## Cht8 (Chitinase 8) in Oryza sativa

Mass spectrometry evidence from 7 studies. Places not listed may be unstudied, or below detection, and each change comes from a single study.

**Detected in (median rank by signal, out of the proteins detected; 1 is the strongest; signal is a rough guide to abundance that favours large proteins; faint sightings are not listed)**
- leaf (Oryza sativa with Magnaporthe oryzae) — no. 180 of 2300 (1 study)
- leaf — no. 800 of 7500 (5 studies, 210 to 3800)
- leaf (Oryza sativa with Schizotetranychus oryzae) — no. 340 of 510 (1 study)
- seedling — no. 2200 of 4200 (1 study)
- seed — no. 3200 of 6000 (1 study)

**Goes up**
- Schizotetranychus oryzae infestation vs control [leaves of greenhouse-grown Oryza sativa cv. Nipponbare plants]: 17× (n=3)

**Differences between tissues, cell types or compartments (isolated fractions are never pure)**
- seed vs leaf [Oryza sativa]: 8.1× lower (n=3)